**SAUSA300_0105, Peptidase, M20/M25/M40 family, Staphylococcus aureus**

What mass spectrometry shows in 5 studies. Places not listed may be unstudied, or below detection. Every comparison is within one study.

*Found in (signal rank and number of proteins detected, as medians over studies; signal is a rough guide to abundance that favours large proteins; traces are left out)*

• cultured cells	rank 480 of 1500 (5 studies, 320 to 1100)

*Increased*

• 16 h vs 3 h of growth — cells of Staphylococcus aureus USA300 LAC grown in TSB — 2.9x (n=4)
• 16 h vs 3 h of growth — secreted proteins from Staphylococcus aureus USA300 LAC cultures grown in TSB — 2.3x (n=4)

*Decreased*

• 6 µM L15 (5 h) vs DMSO — Staphylococcus aureus USA300 Lac (JE2) cells — 2.2x (n=4)